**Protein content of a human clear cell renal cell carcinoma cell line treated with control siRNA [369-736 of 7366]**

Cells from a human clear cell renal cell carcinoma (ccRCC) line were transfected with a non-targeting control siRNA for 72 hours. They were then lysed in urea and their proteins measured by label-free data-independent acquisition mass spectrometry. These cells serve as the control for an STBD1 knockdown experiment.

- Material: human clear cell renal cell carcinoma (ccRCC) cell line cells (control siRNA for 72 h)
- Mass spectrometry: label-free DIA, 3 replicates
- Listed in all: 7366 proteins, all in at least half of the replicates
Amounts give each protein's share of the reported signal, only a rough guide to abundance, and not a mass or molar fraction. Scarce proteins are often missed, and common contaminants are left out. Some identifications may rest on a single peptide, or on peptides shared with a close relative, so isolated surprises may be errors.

369. IMPDH2 | 0.044%
370. HADHB | 0.043%
371. PDIA4 | 0.043%
372. SLIRP | 0.043%
373. FLNC | 0.043%
374. ATP5MG | 0.043%
375. HSPA1L | 0.043%
376. SNRPD2 | 0.043%
377. H2AC4/H2AC20/H2AC25/… | 0.043%
378. YARS1 | 0.042%
379. PLP2 | 0.042%
380. SARNP | 0.042%
381. SNRNP70 | 0.042%
382. TPM2/TPM1 | 0.042%
383. PCNA | 0.042%
384. HNRNPH3/HNRNPH1/HNRNPH2 | 0.042%
385. GNAI3 | 0.042%
386. LIMA1 | 0.041%
387. PRPF19 | 0.041%
388. RCN1 | 0.041%
389. DHX9 | 0.041%
390. HSD17B10 | 0.041%
391. PRPS2/PRPS1 | 0.04%
392. SHMT2 | 0.04%
393. EIF2S1 | 0.04%
394. PFKP | 0.04%
395. MARS1 | 0.04%
396. TLN2 | 0.04%
397. ACLY | 0.04%
398. GDI2 | 0.04%
399. SRI | 0.04%
400. PHGDH | 0.04%
401. PGD | 0.04%
402. EIF2S3 | 0.04%
403. SEPTIN9 | 0.04%
404. VCL | 0.039%
405. ARPC4 | 0.039%
406. FKBP4 | 0.039%
407. RUVBL1 | 0.039%
408. CAPNS1 | 0.039%
409. NNMT | 0.039%
410. PTBP1 | 0.039%
411. SSB | 0.038%
412. CAPG | 0.038%
413. RHOA | 0.038%
414. PSMA5 | 0.038%
415. DDOST | 0.038%
416. CLTCL1/CLTC | 0.038%
417. FSCN1 | 0.038%
418. PRDX3 | 0.038%
419. CAPZB | 0.038%
420. TUBB3/TUBB6 | 0.038%
421. PSMD1 | 0.038%
422. GANAB | 0.038%
423. RUVBL2 | 0.038%
424. SUB1 | 0.037%
425. SEC61B | 0.037%
426. KHDRBS1 | 0.037%
427. PSMB6 | 0.037%
428. ILF2 | 0.037%
429. HSPA4L/HSPA4/HSPH1 | 0.037%
430. ST13/ST13P5 | 0.037%
431. PPP1CC/PPP1CA/PPP1CB | 0.037%
432. CFL2 | 0.037%
433. EPRS1 | 0.036%
434. RAD23B | 0.036%
435. SSR1 | 0.036%
436. CCT6A/CCT6B | 0.036%
437. MACF1 | 0.036%
438. CSE1L | 0.036%
439. NOP58 | 0.036%
440. PPA1 | 0.035%
441. IL18 | 0.035%
442. MYOF | 0.035%
443. WDR1 | 0.035%
444. RPL28 | 0.035%
445. EIF3A | 0.035%
446. LTA4H | 0.035%
447. AKR1B1 | 0.035%
448. SRRM2 | 0.035%
449. HSPA4 | 0.035%
450. RALY | 0.035%
451. TRAP1 | 0.035%
452. SNU13 | 0.035%
453. EIF4H | 0.035%
454. OLA1 | 0.034%
455. HM13 | 0.034%
456. DCTN1 | 0.034%
457. SLC3A2 | 0.034%
458. PSMA6 | 0.034%
459. EIF3E | 0.034%
460. TBCB | 0.034%
461. PDLIM1 | 0.034%
462. SRP9 | 0.034%
463. SYNCRIP | 0.034%
464. DARS1 | 0.034%
465. RPL39/RPL39P5 | 0.034%
466. RAP1B/RAP1A | 0.034%
467. ATP2A2 | 0.034%
468. UBE2I | 0.034%
469. NSFL1C | 0.034%
470. BSG | 0.033%
471. AHNAK2 | 0.033%
472. PSMC1 | 0.033%
473. LMNB2 | 0.033%
474. CYCS | 0.033%
475. SHC1 | 0.033%
476. TMSB4X | 0.033%
477. SNRPD1 | 0.033%
478. G6PD | 0.033%
479. NPC2 | 0.032%
480. HPCAL1 | 0.032%
481. PSMB4 | 0.032%
482. MTHFD1 | 0.032%
483. G3BP1 | 0.032%
484. NAMPT | 0.032%
485. HADHA | 0.032%
486. RPLP1 | 0.032%
487. STAT1 | 0.032%
488. GSPT1 | 0.032%
489. SMS | 0.032%
490. PDHA1 | 0.032%
491. CAPZA2/CAPZA1 | 0.032%
492. CAPRIN1 | 0.031%
493. ITPRIP | 0.031%
494. EPPK1/PLEC | 0.031%
495. BASP1 | 0.031%
496. GNS | 0.031%
497. GLRX | 0.031%
498. SQSTM1 | 0.031%
499. TARS1 | 0.031%
500. RTN4 | 0.031%
501. GLRX3 | 0.031%
502. DAD1 | 0.031%
503. SF3B2 | 0.031%
504. LGALS3BP | 0.031%
505. GLS | 0.03%
506. PSMA3 | 0.03%
507. PYGL/PYGB/PYGM | 0.03%
508. DYNLRB1 | 0.03%
509. LSM3 | 0.03%
510. GOT1 | 0.03%
511. RPL9 | 0.03%
512. DAZAP1 | 0.03%
513. PSMC4 | 0.03%
514. SEPTIN7 | 0.03%
515. TCEA1 | 0.03%
516. CLTB | 0.03%
517. XPNPEP3 | 0.03%
518. SAR1A/SAR1B | 0.03%
519. IDH1/IDH2 | 0.03%
520. BOLA2 | 0.03%
521. MYO1C | 0.03%
522. RPS29 | 0.029%
523. IGF2BP1 | 0.029%
524. ACAT1 | 0.029%
525. SEPTIN2 | 0.029%
526. SKP1 | 0.029%
527. RAB5A/RAB5C/RAB5B | 0.029%
528. PSMD4 | 0.029%
529. CORO1B | 0.029%
530. CRIP1 | 0.029%
531. SP100/SP140L | 0.029%
532. JPT2 | 0.029%
533. EIF3B | 0.029%
534. ITGA3 | 0.029%
535. YBX3/YBX1 | 0.029%
536. BUB3 | 0.029%
537. PGRMC1 | 0.029%
538. LCP1/PLS3 | 0.029%
539. PSMD8 | 0.029%
540. SNRPD3 | 0.029%
541. CAD | 0.029%
542. LMAN2 | 0.029%
543. PAICS | 0.029%
544. SEC24D | 0.028%
545. MARCKS | 0.028%
546. GOT2 | 0.028%
547. DNAJB1/DNAJB4 | 0.028%
548. ATP1A1 | 0.028%
549. EIF3C | 0.028%
550. DLST | 0.028%
551. FKBP2 | 0.028%
552. TMED10 | 0.028%
553. CCT5 | 0.028%
554. SPARC | 0.028%
555. DDX17 | 0.028%
556. CHMP4B | 0.028%
557. PSME1 | 0.028%
558. ELAVL1 | 0.028%
559. SFXN3 | 0.028%
560. EIF2S2 | 0.028%
561. PSMB1 | 0.028%
562. MATR3 | 0.028%
563. PLS3 | 0.027%
564. TPD52L2 | 0.027%
565. CNN3 | 0.027%
566. PDHB | 0.027%
567. IQGAP1 | 0.027%
568. HEXB | 0.027%
569. MRPL12 | 0.027%
570. RSL1D1 | 0.027%
571. IPO7 | 0.027%
572. PNP | 0.027%
573. UQCRC1 | 0.027%
574. CACYBP | 0.027%
575. TMED9 | 0.027%
576. SURF4 | 0.027%
577. LOX | 0.027%
578. SEC22B | 0.027%
579. YWHAH | 0.026%
580. PSMB2 | 0.026%
581. RPN2 | 0.026%
582. ETFB | 0.026%
583. CD151 | 0.026%
584. EHD1 | 0.026%
585. FH | 0.026%
586. ATP5PD | 0.026%
587. EMD | 0.026%
588. CTPS1 | 0.026%
589. LYPLA1 | 0.026%
590. ARPC5 | 0.026%
591. DDX39B | 0.026%
592. RCC1 | 0.026%
593. SEPTIN6/SEPTIN8/SEPTIN11 | 0.026%
594. SLC25A6 | 0.026%
595. INA | 0.026%
596. CAPN2 | 0.026%
597. CAPZA1 | 0.026%
598. DLD | 0.026%
599. CAND1 | 0.025%
600. NAA50 | 0.025%
601. ASNS | 0.025%
602. CYB5R3 | 0.025%
603. PSMD13 | 0.025%
604. SRSF9 | 0.025%
605. PSMC5 | 0.025%
606. PGP | 0.025%
607. PSMC3 | 0.025%
608. NEDD8 | 0.025%
609. HPRT1 | 0.025%
610. U2AF2 | 0.025%
611. DNAJB4 | 0.025%
612. COX6B1 | 0.025%
613. FKBP10 | 0.025%
614. PRNP | 0.025%
615. TIMM9 | 0.025%
616. CD59 | 0.025%
617. SNRPF | 0.025%
618. PSMC2 | 0.024%
619. COPG1 | 0.024%
620. GLUD1 | 0.024%
621. CD63 | 0.024%
622. PSME2 | 0.024%
623. SEC61A1/SEC61A2 | 0.024%
624. HMOX1 | 0.024%
625. CNDP2 | 0.024%
626. AHSA1 | 0.024%
627. KPNA2 | 0.024%
628. FEN1 | 0.024%
629. ELOC | 0.024%
630. IPO5 | 0.024%
631. NASP | 0.024%
632. ABCE1 | 0.024%
633. PTPN1 | 0.024%
634. TAPBP | 0.024%
635. TLN1 | 0.024%
636. PEA15 | 0.024%
637. SF3B3 | 0.024%
638. WDR77 | 0.023%
639. SARS1 | 0.023%
640. NOP2 | 0.023%
641. EIF4A2 | 0.023%
642. HK1/HK2/HKDC1 | 0.023%
643. GART | 0.023%
644. EIF4G1 | 0.023%
645. ECI2 | 0.023%
646. DHX15 | 0.023%
647. SF3B6 | 0.023%
648. TMX1 | 0.023%
649. COX5A | 0.023%
650. PUF60 | 0.023%
651. RAC1 | 0.023%
652. CDCP1 | 0.023%
653. NARS1 | 0.023%
654. SMARCA5 | 0.023%
655. LSM4 | 0.023%
656. RPS24 | 0.023%
657. PSMB7 | 0.023%
658. PSMD11 | 0.023%
659. CRKL | 0.023%
660. ACOT7 | 0.023%
661. SSR4 | 0.023%
662. IMMT | 0.023%
663. SLC7A5 | 0.023%
664. KPNA4 | 0.023%
665. CHORDC1 | 0.023%
666. USP5 | 0.023%
667. DDX50/DDX21 | 0.023%
668. SIPA1 | 0.023%
669. LAMC1 | 0.023%
670. API5 | 0.022%
671. CRK | 0.022%
672. RECQL | 0.022%
673. GNB1 | 0.022%
674. ALYREF | 0.022%
675. COPB2 | 0.022%
676. ADH5 | 0.022%
677. RTRAF | 0.022%
678. SNRPA1 | 0.022%
679. CARS1 | 0.022%
680. AARS1 | 0.022%
681. RTCB | 0.022%
682. PDAP1 | 0.022%
683. PLOD2 | 0.022%
684. ETFA | 0.022%
685. SAFB2/SAFB | 0.022%
686. DCTN2 | 0.022%
687. TIMM8B | 0.022%
688. LRPAP1 | 0.022%
689. HNRNPH2 | 0.022%
690. FKBP3 | 0.022%
691. NUCB1 | 0.022%
692. DTYMK | 0.022%
693. ESD | 0.022%
694. ETF1 | 0.022%
695. AJUBA | 0.022%
696. ATP5PO | 0.022%
697. CPT1A | 0.021%
698. ACO2 | 0.021%
699. RRBP1 | 0.021%
700. COPA | 0.021%
701. SIRT1 | 0.021%
702. MYO1B | 0.021%
703. EIF5 | 0.021%
704. COPB1 | 0.021%
705. MAPK1 | 0.021%
706. PRMT1 | 0.021%
707. ATP5ME | 0.021%
708. NUP93 | 0.021%
709. SLC1A5 | 0.021%
710. PFDN2 | 0.021%
711. BAZ1A | 0.021%
712. RBBP4/RBBP7 | 0.021%
713. PPP1CB | 0.021%
714. EFTUD2 | 0.021%
715. TFAM | 0.021%
716. TBC1D2 | 0.021%
717. HMGB2 | 0.021%
718. YAP1 | 0.021%
719. TCOF1 | 0.021%
720. ACSL3 | 0.021%
721. FARSA | 0.021%
722. UBE2D3/UBE2D2 | 0.021%
723. SCRN1 | 0.021%
724. FARSB | 0.021%
725. AIFM1 | 0.021%
726. ELOB | 0.021%
727. ARPC3 | 0.021%
728. PSMD14 | 0.021%
729. EIF5B | 0.021%
730. DDX49 | 0.021%
731. DBI | 0.021%
732. ABCF1 | 0.021%
733. BAG5 | 0.02%
734. DYNC1I2 | 0.02%
735. CDC42 | 0.02%
736. FDPS | 0.02%